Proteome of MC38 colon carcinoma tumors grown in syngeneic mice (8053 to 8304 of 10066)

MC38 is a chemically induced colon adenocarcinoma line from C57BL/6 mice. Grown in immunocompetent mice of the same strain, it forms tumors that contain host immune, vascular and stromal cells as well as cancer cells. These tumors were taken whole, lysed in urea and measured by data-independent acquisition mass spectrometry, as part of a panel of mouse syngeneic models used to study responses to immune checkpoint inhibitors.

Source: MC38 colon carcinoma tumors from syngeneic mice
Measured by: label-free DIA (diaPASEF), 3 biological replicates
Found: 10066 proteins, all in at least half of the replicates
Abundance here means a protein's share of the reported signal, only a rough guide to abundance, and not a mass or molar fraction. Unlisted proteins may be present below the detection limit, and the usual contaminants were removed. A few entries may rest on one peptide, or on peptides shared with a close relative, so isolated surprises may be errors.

Gene	Accession	Protein	Abundance (ppm)	Found in
Bace1	P56818	Beta-secretase 1	3.1	3/3
Gstt2	Q61133	Glutathione S-transferase theta-2	3.1	3/3
Stxbp4	Q9WV89	Syntaxin-binding protein 4	3.1	3/3
Ino80b	Q99PT3	INO80 complex subunit B	3.1	3/3
Dnah12	Q3V0Q1	Dynein axonemal heavy chain 12	3.1	3/3
Sorbs2	Q3UTJ2	Sorbin and SH3 domain-containing protein 2	3	3/3
Tmprss7	Q8BIK6	Transmembrane protease serine 7	3	3/3
Cdnf	Q8CC36	Cerebral dopamine neurotrophic factor	3	3/3
Phc3	Q8CHP6	Polyhomeotic-like protein 3	3	3/3
Clspn	Q80YR7	Claspin	3	3/3
Pde10a	Q8CA95	cAMP and cAMP-inhibited cGMP 3',5'-cyclic phosphodiesterase 10A	3	3/3
Afap1	Q80YS6	Actin filament-associated protein 1	3	3/3
Lmln	Q8BMN4	Leishmanolysin-like peptidase	3	2/3
Hif1a	Q61221	Hypoxia-inducible factor 1-alpha	3	3/3
Ndst2	P52850	Bifunctional heparan sulfate N-deacetylase/N-sulfotransferase 2	3	3/3
Fbxl17	Q9QZN1	F-box/LRR-repeat protein 17	3	3/3
Tnip2	Q99JG7	TNFAIP3-interacting protein 2	3	3/3
Irak2	Q8CFA1	Interleukin-1 receptor-associated kinase-like 2	3	3/3
D3Ertd751e	Q8BGN2	UPF0462 protein C4orf33 homolog	3	3/3
Desi1	Q9CQT7	Desumoylating isopeptidase 1	3	3/3
Kat6a	Q8BZ21	Histone acetyltransferase KAT6A	3	3/3
Vps9d1	Q8C190	VPS9 domain-containing protein 1	3	3/3
Hexd	Q3U4H6	Hexosaminidase D	3	3/3
Wdcp	Q6NV72	WD repeat and coiled-coil-containing protein	3	3/3
Amn1	B8JKV0	Protein AMN1 homolog	3	3/3
Lrig2	Q52KR2	Leucine-rich repeats and immunoglobulin-like domains protein 2	3	3/3
Herpud2	Q9JJC9	Homocysteine-responsive endoplasmic reticulum-resident ubiquitin-like domain member 2 protein	3	3/3
Mob3b	Q8VE04	MOB kinase activator 3B	3	3/3
Triap1	Q9D8Z2	TP53-regulated inhibitor of apoptosis 1	3	3/3
Tead2	P48301	Transcriptional enhancer factor TEF-4	3	3/3
Gorab	Q8BRM2	RAB6-interacting golgin	3	3/3
C2cd3	Q52KB6	C2 domain-containing protein 3	3	3/3
Adgrl3	Q80TS3	Adhesion G protein-coupled receptor L3	3	2/3
Sgo1	Q9CXH7	Shugoshin 1	3	3/3
Mppe1	Q80XL7	Metallophosphoesterase 1	3	3/3
Trpm7	Q923J1	Transient receptor potential cation channel subfamily M member 7	3	3/3
Znf106	O88466	Zinc finger protein 106	3	3/3
Tmc6	Q7TN60	Transmembrane channel-like protein 6	3	3/3
Rbm12b1	Q80YR9	RNA-binding protein 12B-A	3	3/3
Dap	Q91XC8	Death-associated protein 1	3	3/3
Med26	Q7TN02	Mediator of RNA polymerase II transcription subunit 26	3	3/3
Spdl1	Q923A2	Protein Spindly	3	3/3
Acvrl1	Q61288	Activin receptor type-1-like	3	3/3
Svep1	A2AVA0	Sushi, von Willebrand factor type A, EGF and pentraxin domain-containing protein 1	3	3/3
Irs1	P35569	Insulin receptor substrate 1	3	3/3
Plekha7	Q3UIL6	Pleckstrin homology domain-containing family A member 7	3	3/3
Zscan2	Q07230	Zinc finger and SCAN domain-containing protein 2	3	3/3
Ptpro	E9Q612	Receptor-type tyrosine-protein phosphatase O	3	3/3
Usb1	Q91W78	U6 snRNA phosphodiesterase 1	3	3/3
Habp2	Q8K0D2	Factor VII-activating protease	3	3/3
Diaph3	Q9Z207	Protein diaphanous homolog 3	3	3/3
Birc2	Q62210	Baculoviral IAP repeat-containing protein 2	3	3/3
Dnajc18	Q9CZJ9	DnaJ homolog subfamily C member 18	3	3/3
Add2	Q9QYB8	Beta-adducin	3	3/3
Cep170b	Q80U49	Centrosomal protein of 170 kDa protein B	3	3/3
Spag5	Q7TME2	Sperm-associated antigen 5	3	3/3
Lpar6	Q8BMC0	Lysophosphatidic acid receptor 6	3	3/3
Mfsd12	Q3U481	Major facilitator superfamily domain-containing protein 12	3	3/3
Hycc2	Q8C729	Hyccin 2	2.9	3/3
Slc26a2	Q62273	Sulfate transporter	2.9	3/3
Tab3	Q571K4	TGF-beta-activated kinase 1 and MAP3K7-binding protein 3	2.9	3/3
Sdr39u1	Q5M8N4	Epimerase family protein SDR39U1	2.9	3/3
Sesn2	P58043	Sestrin-2	2.9	3/3
Cep68	Q8C0D9	Centrosomal protein of 68 kDa	2.9	3/3
Lto1	Q8CH62	Protein LTO1 homolog	2.9	3/3
Aim2	Q91VJ1	Interferon-inducible protein AIM2	2.9	3/3
Srek1ip1	Q4V9W2	Protein SREK1IP1	2.9	3/3
Akap7	O55074	A-kinase anchor protein 7 isoform alpha	2.9	3/3
Icoslg	Q9JHJ8	ICOS ligand	2.9	3/3
Dennd5a	Q6PAL8	DENN domain-containing protein 5A	2.9	3/3
Tcaf1	Q8BNE1	TRPM8 channel-associated factor 1	2.9	3/3
Mbl1	P39039	Mannose-binding protein A	2.9	3/3
Tnfsf9	P41274	Tumor necrosis factor ligand superfamily member 9	2.9	3/3
Ca4	Q64444	Carbonic anhydrase 4	2.9	3/3
Cfd	P03953	Complement factor D	2.9	3/3
Tmem88	Q9D0N8	Transmembrane protein 88	2.9	2/3
Phka1	P18826	Phosphorylase b kinase regulatory subunit alpha, skeletal muscle isoform	2.9	3/3
Minar1	Q8K3V7	Major intrinsically disordered Notch2-binding receptor 1	2.9	3/3
Slc67a1	Q78KK3	Solute carrier family 22 member 18	2.9	3/3
Rpap2	Q8VC34	Putative RNA polymerase II subunit B1 CTD phosphatase Rpap2	2.9	3/3
Fam83d	Q9D7I8	Protein FAM83D	2.9	3/3
Ern1	Q9EQY0	Serine/threonine-protein kinase/endoribonuclease IRE1	2.9	3/3
Hdac5	Q9Z2V6	Histone deacetylase 5	2.9	3/3
Tnfrsf10b	Q9QZM4	Tumor necrosis factor receptor superfamily member 10B	2.9	3/3
Pex39	Q9D727	Peroxisomal biogenesis factor 39	2.9	3/3
Bach1	P97302	Transcription regulator protein BACH1	2.9	3/3
Edem2	Q8BJT9	ER degradation-enhancing alpha-mannosidase-like protein 2	2.9	3/3
Igfals	P70389	Insulin-like growth factor-binding protein complex acid labile subunit	2.9	3/3
Traf3	Q60803	TNF receptor-associated factor 3	2.9	3/3
Pkd1l1	Q8R526	Polycystin-1-like protein 1	2.9	2/3
Rara	P11416	Retinoic acid receptor alpha	2.9	3/3
Myl3	P09542	Myosin light chain 3	2.9	2/3
Rfx5	Q9JL61	DNA-binding protein Rfx5	2.9	3/3
Ralgapa2	A3KGS3	Ral GTPase-activating protein subunit alpha-2	2.9	3/3
Tspan13	Q9D8C2	Tetraspanin-13	2.9	3/3
Zgpat	Q8VDM1	Zinc finger CCCH-type with G patch domain-containing protein	2.9	3/3
Wee1	P47810	Wee1-like protein kinase	2.9	3/3
Tcp11l2	Q8K1H7	T-complex protein 11-like protein 2	2.9	3/3
Ophn1	Q99J31	Oligophrenin-1	2.9	3/3
Mtmr4	Q91XS1	Phosphatidylinositol-3,5-bisphosphate 3-phosphatase MTMR4	2.8	3/3
Padi4	Q9Z183	Protein-arginine deiminase type-4	2.8	3/3
Gpn2	Q8VEJ1	GPN-loop GTPase 2	2.8	3/3
Bcam	Q9R069	Basal cell adhesion molecule	2.8	3/3
Psrc1	Q9D0P7	Proline/serine-rich coiled-coil protein 1	2.8	3/3
P2ry13	Q9D8I2	P2Y purinoceptor 13	2.8	3/3
Rgs14	P97492	Regulator of G-protein signaling 14	2.8	3/3
Fchsd1	Q6PFY1	F-BAR and double SH3 domains protein 1	2.8	3/3
Jade1	Q6ZPI0	Protein Jade-1	2.8	3/3
Rtn4rl2	Q7M6Z0	Reticulon-4 receptor-like 2	2.8	3/3
Zdhhc12	Q8VC90	Palmitoyltransferase ZDHHC12	2.8	3/3
Aldh1a3	Q9JHW9	Retinaldehyde dehydrogenase 3	2.8	3/3
Ccdc117	Q6PB51	Coiled-coil domain-containing protein 117	2.8	3/3
Gjc1	P28229	Gap junction gamma-1 protein	2.8	3/3
Tmem184c	Q3TPR7	Transmembrane protein 184C	2.8	3/3
Fuca2	Q99KR8	Plasma alpha-L-fucosidase	2.8	3/3
Ahi1	Q8K3E5	Jouberin	2.8	3/3
Mif4gd	Q3UBZ5	MIF4G domain-containing protein	2.8	3/3
Fam120c	Q8C3F2	Constitutive coactivator of PPAR-gamma-like protein 2	2.8	3/3
Znf48	Q3US17	Zinc finger protein 48	2.8	3/3
Nadsyn1	Q711T7	Glutamine-dependent NAD(+) synthetase	2.8	3/3
Cd86	P42082	T-lymphocyte activation antigen CD86	2.8	3/3
Pdzrn3	Q69ZS0	E3 ubiquitin-protein ligase PDZRN3	2.8	2/3
Pde3b	Q61409	cGMP-inhibited 3',5'-cyclic phosphodiesterase 3B	2.8	3/3
Bcdin3d	Q91YP1	RNA 5'-monophosphate methyltransferase	2.8	3/3
Vcan	Q62059	Versican core protein	2.8	3/3
Fgd6	Q69ZL1	FYVE, RhoGEF and PH domain-containing protein 6	2.8	3/3
Selenop	P70274	Selenoprotein P	2.8	3/3
Calcrl	Q9R1W5	Calcitonin gene-related peptide type 1 receptor	2.8	3/3
Caap1	Q8VDY9	Caspase activity and apoptosis inhibitor 1	2.8	3/3
Mst1	P26928	Hepatocyte growth factor-like protein	2.8	3/3
Q8BGC1	Q8BGC1	UPF0489 protein C5orf22 homolog	2.8	3/3
Uaca	Q8CGB3	Uveal autoantigen with coiled-coil domains and ankyrin repeats	2.8	3/3
Ice2	Q3UZ18	Little elongation complex subunit 2	2.8	3/3
Q99KU6	Q99KU6	Bombesin receptor-activated protein C6orf89 homolog	2.8	3/3
Kifc3	O35231	Kinesin-like protein KIFC3	2.8	3/3
Tgfb1i1	Q62219	Transforming growth factor beta-1-induced transcript 1 protein	2.8	3/3
Tyr	P11344	Tyrosinase	2.8	2/3
Ctla2a	P12399	Protein CTLA-2-alpha	2.8	3/3
L3hypdh	Q9CXA2	Trans-L-3-hydroxyproline dehydratase	2.8	3/3
Slc37a3	Q3TIT8	Sugar phosphate exchanger 3	2.8	3/3
Nav3	Q80TN7	Neuron navigator 3	2.8	3/3
Gtpbp10	Q8K013	GTP-binding protein 10	2.8	3/3
Spsb2	O88838	SPRY domain-containing SOCS box protein 2	2.8	3/3
Cfp	P11680	Properdin	2.8	3/3
Clmn	Q8C5W0	Calmin	2.8	3/3
Bcar3	Q9QZK2	Breast cancer anti-estrogen resistance protein 3 homolog	2.8	3/3
Tmub2	Q3V209	Transmembrane and ubiquitin-like domain-containing protein 2	2.8	3/3
Nr1h2	Q60644	Oxysterols receptor LXR-beta	2.8	3/3
Rfng	O09009	Beta-1,3-N-acetylglucosaminyltransferase radical fringe	2.8	3/3
Kif13a	Q9EQW7	Kinesin-like protein KIF13A	2.8	3/3
Tmem219	Q9D123	Insulin-like growth factor-binding protein 3 receptor	2.8	3/3
Rbbp8	Q80YR6	DNA endonuclease RBBP8	2.8	2/3
Taf1d	Q9D4V4	TATA box-binding protein-associated factor RNA polymerase I subunit D	2.8	3/3
Cdc42se2	Q8BGH7	CDC42 small effector protein 2	2.8	3/3
Rassf7	Q9DD19	Ras association domain-containing protein 7	2.8	3/3
Fyb1	O35601	FYN-binding protein 1	2.8	3/3
Csnk1e	Q9JMK2	Casein kinase I isoform epsilon	2.8	3/3
Jup	Q02257	Junction plakoglobin	2.7	3/3
Adnp2	Q8CHC8	Activity-dependent neuroprotector homeobox protein 2	2.7	3/3
Snca	O55042	Alpha-synuclein	2.7	3/3
Lck	P06240	Proto-oncogene tyrosine-protein kinase LCK	2.7	3/3
Znf609	Q8BZ47	Zinc finger protein 609	2.7	3/3
Pgam2	O70250	Phosphoglycerate mutase 2	2.7	3/3
Phykpl	Q8R1K4	5-phosphohydroxy-L-lysine phospho-lyase	2.7	3/3
Tmem39a	Q9CYC3	Transmembrane protein 39A	2.7	3/3
Armc7	Q3UJZ3	Armadillo repeat-containing protein 7	2.7	3/3
Abhd2	Q9QXM0	Monoacylglycerol lipase ABHD2	2.7	3/3
Zc3h8	Q9JJ48	Zinc finger CCCH domain-containing protein 8	2.7	3/3
Atp13a2	Q9CTG6	Polyamine-transporting ATPase 13A2	2.7	3/3
Dynlt3	P56387	Dynein light chain Tctex-type 3	2.7	3/3
Spats2l	Q91WJ7	SPATS2-like protein	2.7	3/3
Q3TEI4	Q3TEI4	Uncharacterized protein C15orf39 homolog	2.7	3/3
Zfp2	P08043	Zinc finger protein ZFP2	2.7	3/3
Fam117b	Q3U3E2	Protein FAM117B	2.7	3/3
Gxylt2	Q810K9	Glucoside xylosyltransferase 2	2.7	3/3
Zfyve21	Q8VCM3	Zinc finger FYVE domain-containing protein 21	2.7	3/3
Evi2a	P20934	Protein EVI2A	2.7	3/3
Atf6	F6VAN0	Cyclic AMP-dependent transcription factor ATF-6 alpha	2.7	3/3
Taf11	Q99JX1	Transcription initiation factor TFIID subunit 11	2.7	3/3
Txnl4b	Q8BUH1	Thioredoxin-like protein 4B	2.7	3/3
Atad5	Q4QY64	ATPase family AAA domain-containing protein 5	2.7	3/3
Rcsd1	Q3UZA1	CapZ-interacting protein	2.7	3/3
Slc66a2	Q80XM9	Solute carrier family 66 member 2	2.7	3/3
Nr2f6	P43136	Nuclear receptor subfamily 2 group F member 6	2.7	2/3
Dop1a	Q8BL99	Protein DOP1A	2.7	3/3
Znf319	Q9ERR8	Zinc finger protein 319	2.7	3/3
Trim35	Q8C006	E3 ubiquitin-protein ligase TRIM35	2.7	3/3
B9d2	Q3UK10	B9 domain-containing protein 2	2.7	3/3
Mbip	Q99LQ1	MAP3K12-binding inhibitory protein 1	2.7	3/3
Crtc1	Q68ED7	CREB-regulated transcription coactivator 1	2.7	3/3
Thap4	Q6P3Z3	Peroxynitrite isomerase THAP4	2.7	3/3
Lix1l	Q8BQ89	LIX1-like protein	2.7	3/3
Tgif1	P70284	Homeobox protein TGIF1	2.7	3/3
Alkbh8	Q80Y20	tRNA (carboxymethyluridine(34)-5-O)-methyltransferase ALKBH8	2.7	3/3
Ppp1r14c	Q8R4S0	Protein phosphatase 1 regulatory subunit 14C	2.7	3/3
Arl6ip4	Q9JM93	ADP-ribosylation factor-like protein 6-interacting protein 4	2.7	3/3
Raet1a	O08602	Retinoic acid early-inducible protein 1-alpha	2.7	3/3
Cenpx	Q8C4X1	Centromere protein X	2.7	3/3
Aph1c	Q9DCZ9	Putative gamma-secretase subunit APH-1C	2.7	3/3
Nr2c1	Q505F1	Nuclear receptor subfamily 2 group C member 1	2.7	3/3
Tmco3	Q8BH01	Transmembrane and coiled-coil domain-containing protein 3	2.7	3/3
Phyhipl	Q8BGT8	Phytanoyl-CoA hydroxylase-interacting protein-like	2.7	3/3
Mastl	Q8C0P0	Serine/threonine-protein kinase greatwall	2.7	3/3
Zfyve19	Q9DAZ9	Abscission/NoCut checkpoint regulator	2.7	3/3
Aff4	Q9ESC8	AF4/FMR2 family member 4	2.7	3/3
Rabl2	E9Q9D5	Rab-like protein 2A	2.7	3/3
Cibar1	Q8BP22	CBY1-interacting BAR domain-containing protein 1	2.7	3/3
Enpep	P16406	Glutamyl aminopeptidase	2.7	3/3
Nebl	Q9DC07	LIM zinc-binding domain-containing Nebulette	2.7	3/3
Gstk1	Q9DCM2	Glutathione S-transferase kappa 1	2.7	3/3
Fem1aa	Q9Z2G1	Protein fem-1 homolog A-A	2.7	3/3
Gnb1l	Q9EQ15	Guanine nucleotide-binding protein subunit beta-like protein 1	2.7	3/3
Crtc3	Q91X84	CREB-regulated transcription coactivator 3	2.7	3/3
C1qtnf1	Q9QXP7	Complement C1q tumor necrosis factor-related protein 1	2.7	3/3
Casd1	Q7TN73	N-acetylneuraminate (7)9-O-acetyltransferase	2.7	3/3
Trim2	Q9ESN6	Tripartite motif-containing protein 2	2.7	3/3
Mvb12b	Q6KAU4	Multivesicular body subunit 12B	2.6	3/3
Dsg2	O55111	Desmoglein-2	2.6	3/3
Epc1	Q8C9X6	Enhancer of polycomb homolog 1	2.6	3/3
Hexim1	Q8R409	Protein HEXIM1	2.6	3/3
Gmpr	Q9DCZ1	GMP reductase 1	2.6	3/3
Bap1	Q99PU7	Ubiquitin carboxyl-terminal hydrolase BAP1	2.6	3/3
Trmt44	Q9D2Q2	Probable tRNA (uracil-O(2)-)-methyltransferase	2.6	3/3
Ppp2r3c	Q9JK24	Serine/threonine-protein phosphatase 2A regulatory subunit B'' subunit gamma	2.6	3/3
Gnaz	O70443	Guanine nucleotide-binding protein G(z) subunit alpha	2.6	3/3
Daam2	Q80U19	Disheveled-associated activator of morphogenesis 2	2.6	3/3
Haghl	Q9DB32	Hydroxyacylglutathione hydrolase-like protein	2.6	3/3
Slc25a44	Q8BGF9	Solute carrier family 25 member 44	2.6	3/3
Ccnd3	P30282	G1/S-specific cyclin-D3	2.6	3/3
Aasdh	Q80WC9	Beta-alanine-activating enzyme	2.6	3/3
Angpt2	O35608	Angiopoietin-2	2.6	3/3
Pcgf5	Q3UK78	Polycomb group RING finger protein 5	2.6	3/3
TCAIM	Q66JZ4	T-cell activation inhibitor, mitochondrial	2.6	3/3
Zhx2	Q8C0C0	Zinc fingers and homeoboxes protein 2	2.6	3/3
Irak3	Q8K4B2	Interleukin-1 receptor-associated kinase 3	2.6	3/3
Dtl	Q3TLR7	Denticleless protein homolog	2.6	3/3
Tp53bp2	Q8CG79	Apoptosis-stimulating of p53 protein 2	2.6	3/3
Clca3a1	Q9QX15	Calcium-activated chloride channel regulator 3A-1	2.6	3/3
Slc18b1	D3Z5L6	MFS-type transporter SLC18B1	2.6	3/3
Tmbim1	Q8BJZ3	Protein lifeguard 3	2.6	3/3
Polr1h	Q791N7	DNA-directed RNA polymerase I subunit RPA12	2.6	3/3
Plxnb1	Q8CJH3	Plexin-B1	2.6	3/3
Irag2	Q60664	Inositol 1,4,5-triphosphate receptor associated 2	2.6	3/3
Haspin	Q9Z0R0	Serine/threonine-protein kinase haspin	2.6	3/3
Clec3b	P43025	Tetranectin	2.6	3/3
Sgsm3	Q8VCZ6	Small G protein signaling modulator 3	2.6	3/3
Coprs	Q9CQ13	Coordinator of PRMT5 and differentiation stimulator	2.6	3/3
Itgb1bp1	O35671	Integrin beta-1-binding protein 1	2.6	3/3
Mettl25	Q6NXH8	Probable methyltransferase-like protein 25	2.6	3/3
Spn	P15702	Leukosialin	2.6	3/3
Ganc	Q8BVW0	Neutral alpha-glucosidase C	2.6	3/3
Appbp2	Q9DAX9	Amyloid protein-binding protein 2	2.6	3/3